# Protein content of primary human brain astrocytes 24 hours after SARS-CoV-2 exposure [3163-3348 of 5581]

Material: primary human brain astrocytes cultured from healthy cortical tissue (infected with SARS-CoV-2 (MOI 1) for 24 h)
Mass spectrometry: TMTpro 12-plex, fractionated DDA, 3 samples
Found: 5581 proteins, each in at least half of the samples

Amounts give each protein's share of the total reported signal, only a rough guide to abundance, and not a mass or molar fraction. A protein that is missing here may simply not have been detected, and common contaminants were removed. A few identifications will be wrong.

Transcription elongation factor SPT4 (SUPT4H1) | 30 ppm
Autophagy-related protein 9A (ATG9A) | 30 ppm
Charged multivesicular body protein 2b (CHMP2B) | 30 ppm
Ribosomal RNA processing protein 1 homolog B (RRP1B) | 30 ppm
SUN domain-containing ossification factor (SUCO) | 29 ppm
CCAAT/enhancer-binding protein zeta (CEBPZ) | 29 ppm
Mitochondrial fission regulator 1-like (MTFR1L) | 29 ppm
Protein disulfide isomerase CRELD2 (CRELD2) | 29 ppm
Cytotoxic granule associated RNA binding protein TIA1 (TIA1) | 29 ppm
Large ribosomal subunit protein uL18m (MRPL18) | 29 ppm
Sterol 26-hydroxylase, mitochondrial (CYP27A1) | 29 ppm
Plasmanylethanolamine desaturase 1 (PEDS1) | 29 ppm
Zinc finger protein 185 (ZNF185) | 29 ppm
Dipeptidyl peptidase 9 (DPP9) | 29 ppm
Ephrin-B2 (EFNB2) | 29 ppm
2-hydroxyacyl-CoA lyase 1 (HACL1) | 29 ppm
E3 ubiquitin-protein ligase RNF114 (RNF114) | 29 ppm
Protein ELYS (AHCTF1) | 29 ppm
Large ribosomal subunit protein uL16m (MRPL16) | 29 ppm
Probable arginine--tRNA ligase, mitochondrial (RARS2) | 29 ppm
Nuclease EXOG, mitochondrial (EXOG) | 29 ppm
ATP-binding cassette sub-family F member 3 (ABCF3) | 29 ppm
Serine/threonine-protein kinase MRCK alpha (CDC42BPA) | 29 ppm
Probable N-acetyltransferase 14 (NAT14) | 29 ppm
Anoctamin-10 (ANO10) | 29 ppm
Formylglycine-generating enzyme (SUMF1) | 29 ppm
Glutamate--cysteine ligase catalytic subunit (GCLC) | 29 ppm
Ubiquitin-conjugating enzyme E2 variant 2 (UBE2V2) | 29 ppm
Bromodomain-containing protein 3 (BRD3) | 29 ppm
Small glutamine-rich tetratricopeptide repeat-containing protein alpha (SGTA) | 29 ppm
Reversion-inducing cysteine-rich protein with Kazal motifs (RECK) | 29 ppm
Vesicle transport through interaction with t-SNAREs homolog 1A (VTI1A) | 29 ppm
Pre-mRNA-splicing factor 38B (PRPF38B) | 29 ppm
Protoporphyrinogen oxidase (PPOX) | 29 ppm
Selenide, water dikinase 1 (SEPHS1) | 29 ppm
Zinc finger CCCH domain-containing protein 11A (ZC3H11A) | 29 ppm
Axin interactor, dorsalization-associated protein (AIDA) | 29 ppm
TATA-binding protein-associated factor 172 (BTAF1) | 29 ppm
Coiled-coil domain-containing protein 86 (CCDC86) | 29 ppm
F-box only protein 22 (FBXO22) | 29 ppm
Deoxyguanosine kinase, mitochondrial (DGUOK) | 29 ppm
Transcription factor BTF3 homolog 4 (BTF3L4) | 29 ppm
Rab11 family-interacting protein 1 (RAB11FIP1) | 29 ppm
Thiol S-methyltransferase TMT1A (TMT1A) | 29 ppm
Vacuolar ATPase assembly protein VMA22 (VMA22) | 29 ppm
Junctophilin-2 (JPH2) | 29 ppm
Guanine nucleotide-binding protein subunit beta-4 (GNB4) | 28 ppm
Leucine-rich repeat-containing protein 40 (LRRC40) | 28 ppm
26S proteasome non-ATPase regulatory subunit 9 (PSMD9) | 28 ppm
TBC1 domain family member 13 (TBC1D13) | 28 ppm
PCI domain-containing protein 2 (PCID2) | 28 ppm
UPF0696 protein C11orf68 (C11orf68) | 28 ppm
WD repeat-containing protein 46 (WDR46) | 28 ppm
Myotubularin-related protein 5 (SBF1) | 28 ppm
Amphoterin-induced protein 2 (AMIGO2) | 28 ppm
Activating signal cointegrator 1 complex subunit 2 (ASCC2) | 28 ppm
Solute carrier family 12 member 9 (SLC12A9) | 28 ppm
Latent-transforming growth factor beta-binding protein 3 (LTBP3) | 28 ppm
Tetratricopeptide repeat protein 19, mitochondrial (TTC19) | 28 ppm
Mitogen-activated protein kinase 9 (MAPK9) | 28 ppm
Torsin-4A (TOR4A) | 28 ppm
Receptor expression-enhancing protein 3 (REEP3) | 28 ppm
Exosome complex component MTR3 (EXOSC6) | 28 ppm
Metalloproteinase inhibitor 1 (TIMP1) | 28 ppm
Mitochondrial import inner membrane translocase subunit Tim23 (TIMM23) | 28 ppm
All-trans-retinol dehydrogenase [NAD(+)] ADH1B (ADH1B) | 28 ppm
Sigma non-opioid intracellular receptor 1 (SIGMAR1) | 28 ppm
Lysosomal thioesterase PPT2 (PPT2) | 28 ppm
Ribosome biogenesis protein NSA2 homolog (NSA2) | 28 ppm
Amidophosphoribosyltransferase (PPAT) | 28 ppm
Haloacid dehalogenase-like hydrolase domain-containing protein 2 (HDHD2) | 28 ppm
Protein TANC1 (TANC1) | 28 ppm
Protein SCAF11 (SCAF11) | 28 ppm
Hypoxanthine-guanine phosphoribosyltransferase (HPRT1) | 28 ppm
CD70 antigen (CD70) | 28 ppm
Transmembrane protein 65 (TMEM65) | 28 ppm
2-iminobutanoate/2-iminopropanoate deaminase (RIDA) | 28 ppm
Sorbitol dehydrogenase (SORD) | 28 ppm
Protein THEM6 (THEM6) | 28 ppm
Formin-like protein 3 (FMNL3) | 28 ppm
General transcription factor 3C polypeptide 5 (GTF3C5) | 28 ppm
3-phosphoinositide-dependent protein kinase 1 (PDPK1) | 28 ppm
Protein ITPRID2 (ITPRID2) | 28 ppm
Actin-histidine N-methyltransferase (SETD3) | 28 ppm
Oxysterol-binding protein-related protein 5 (OSBPL5) | 28 ppm
SWI/SNF-related matrix-associated actin-dependent regulator of chromatin subfamily D member 1 (SMARCD1) | 28 ppm
Periodic tryptophan protein 2 homolog (PWP2) | 28 ppm
Translin-associated protein X (TSNAX) | 28 ppm
Serine incorporator 1 (SERINC1) | 27 ppm
Ragulator complex protein LAMTOR4 (LAMTOR4) | 27 ppm
M-phase phosphoprotein 8 (MPHOSPH8) | 27 ppm
Protein PRRC2A (PRRC2A) | 27 ppm
Succinate-semialdehyde dehydrogenase, mitochondrial (ALDH5A1) | 27 ppm
DNA-directed RNA polymerases I, II, and III subunit RPABC3 (POLR2H) | 27 ppm
Spindlin-1 (SPIN1) | 27 ppm
ATPase family AAA domain-containing protein 3B (ATAD3B) | 27 ppm
Serine/threonine-protein kinase PAK 4 (PAK4) | 27 ppm
Soluble calcium-activated nucleotidase 1 (CANT1) | 27 ppm
Methionine-R-sulfoxide reductase B3 (MSRB3) | 27 ppm
DnaJ homolog subfamily C member 25 (DNAJC25) | 27 ppm
ESF1 homolog (ESF1) | 27 ppm
Interferon regulatory factor 2-binding protein 1 (IRF2BP1) | 27 ppm
Peptidylprolyl isomerase domain and WD repeat-containing protein 1 (PPWD1) | 27 ppm
Sigma intracellular receptor 2 (TMEM97) | 27 ppm
Uroporphyrinogen decarboxylase (UROD) | 27 ppm
Cytochrome c oxidase assembly protein COX20, mitochondrial (COX20) | 27 ppm
Replication factor C subunit 3 (RFC3) | 27 ppm
Anillin (ANLN) | 27 ppm
Ribosome production factor 1 (RPF1) | 27 ppm
Estradiol 17-beta-dehydrogenase 11 (HSD17B11) | 27 ppm
Striatin-interacting protein 1 (STRIP1) | 27 ppm
Vesicle-associated membrane protein 5 (VAMP5) | 27 ppm
CCR4-NOT transcription complex subunit 9 (CNOT9) | 27 ppm
COP9 signalosome complex subunit 7a (COPS7A) | 27 ppm
GA-binding protein alpha chain (GABPA) | 27 ppm
Thioredoxin-related transmembrane protein 4 (TMX4) | 27 ppm
Methylsterol monooxygenase 1 (MSMO1) | 27 ppm
Protein AATF (AATF) | 27 ppm
Neuroguidin (NGDN) | 27 ppm
ADP-ribose glycohydrolase MACROD1 (MACROD1) | 27 ppm
Glycogen debranching enzyme (AGL) | 27 ppm
Ubiquitin carboxyl-terminal hydrolase 11 (USP11) | 27 ppm
L-aminoadipate-semialdehyde dehydrogenase-phosphopantetheinyl transferase (AASDHPPT) | 27 ppm
AT-rich interactive domain-containing protein 4B (ARID4B) | 27 ppm
COP9 signalosome complex subunit 8 (COPS8) | 27 ppm
Tumor necrosis factor receptor superfamily member 10B (TNFRSF10B) | 27 ppm
STARD3 N-terminal-like protein (STARD3NL) | 27 ppm
2-oxoglutarate and iron-dependent oxygenase domain-containing protein 3 (OGFOD3) | 27 ppm
Double-stranded RNA-binding protein Staufen homolog 2 (STAU2) | 27 ppm
Transcriptional regulator QRICH1 (QRICH1) | 27 ppm
Probable U3 small nucleolar RNA-associated protein 11 (UTP11) | 27 ppm
3-beta-hydroxysteroid-Delta(8),Delta(7)-isomerase (EBP) | 27 ppm
Ras-related protein Rab-6B (RAB6B) | 27 ppm
Tensin-3 (TNS3) | 27 ppm
Ubiquitin-conjugating enzyme E2 variant 1 (UBE2V1) | 27 ppm
Endonuclease G, mitochondrial (ENDOG) | 27 ppm
Protein O-mannosyl-transferase TMTC4 (TMTC4) | 27 ppm
Phosphatidylinositol 5-phosphate 4-kinase type-2 gamma (PIP4K2C) | 26 ppm
Large ribosomal subunit protein mL50 (MRPL50) | 26 ppm
Protein jagunal homolog 1 (JAGN1) | 26 ppm
Syntaxin-1B (STX1B) | 26 ppm
Epidermal growth factor receptor kinase substrate 8-like protein 2 (EPS8L2) | 26 ppm
Conserved oligomeric Golgi complex subunit 5 (COG5) | 26 ppm
HEAT repeat-containing protein 3 (HEATR3) | 26 ppm
Galactocerebrosidase (GALC) | 26 ppm
Lymphocyte function-associated antigen 3 (CD58) | 26 ppm
Ubiquitin-conjugating enzyme E2 R2 (UBE2R2) | 26 ppm
Aspartyl aminopeptidase (DNPEP) | 26 ppm
Maleylacetoacetate isomerase (GSTZ1) | 26 ppm
Calcium/calmodulin-dependent protein kinase type II subunit gamma (CAMK2G) | 26 ppm
Methylosome subunit pICln (CLNS1A) | 26 ppm
L-2-hydroxyglutarate dehydrogenase, mitochondrial (L2HGDH) | 26 ppm
Ran-binding protein 6 (RANBP6) | 26 ppm
Transmembrane protein 41B (TMEM41B) | 26 ppm
Serine/threonine-protein phosphatase 2A 65 kDa regulatory subunit A beta isoform (PPP2R1B) | 26 ppm
DnaJ homolog subfamily C member 9 (DNAJC9) | 26 ppm
Solute carrier family 35 member E1 (SLC35E1) | 26 ppm
Ubiquitin-conjugating enzyme E2 D3 (UBE2D3) | 26 ppm
Transmembrane protein 237 (TMEM237) | 26 ppm
Small ribosomal subunit protein mS40 (MRPS18B) | 26 ppm
BAG family molecular chaperone regulator 5 (BAG5) | 26 ppm
Thioredoxin-like protein 4A (TXNL4A) | 26 ppm
Mitogen-activated protein kinase 14 (MAPK14) | 26 ppm
Thioredoxin-related transmembrane protein 2 (TMX2) | 26 ppm
Zinc finger CCHC domain-containing protein 8 (ZCCHC8) | 26 ppm
Cyclin-dependent kinase 6 (CDK6) | 26 ppm
Fibulin-2 (FBLN2) | 26 ppm
Atypical kinase COQ8B, mitochondrial (COQ8B) | 26 ppm
ARF GTPase-activating protein GIT2 (GIT2) | 26 ppm
Signal peptide peptidase-like 2A (SPPL2A) | 26 ppm
Golgi reassembly-stacking protein 1 (GORASP1) | 26 ppm
Peptidyl-prolyl cis-trans isomerase E (PPIE) | 26 ppm
[F-actin]-monooxygenase MICAL1 (MICAL1) | 26 ppm
Solute carrier family 38 member 10 (SLC38A10) | 26 ppm
Synaptophysin-like protein 1 (SYPL1) | 26 ppm
Abl interactor 1 (ABI1) | 26 ppm
Protein SCO2 homolog, mitochondrial (SCO2) | 26 ppm
Polyadenylate-binding protein-interacting protein 1 (PAIP1) | 26 ppm
Importin-4 (IPO4) | 26 ppm
Fumarylacetoacetase (FAH) | 26 ppm
U3 small nucleolar RNA-associated protein 4 homolog (UTP4) | 26 ppm
Deaminated glutathione amidase (NIT1) | 26 ppm
Rhomboid domain-containing protein 2 (RHBDD2) | 26 ppm
p21-activated protein kinase-interacting protein 1 (PAK1IP1) | 26 ppm
C-terminal-binding protein 2 (CTBP2) | 26 ppm
Telomere-associated protein RIF1 (RIF1) | 26 ppm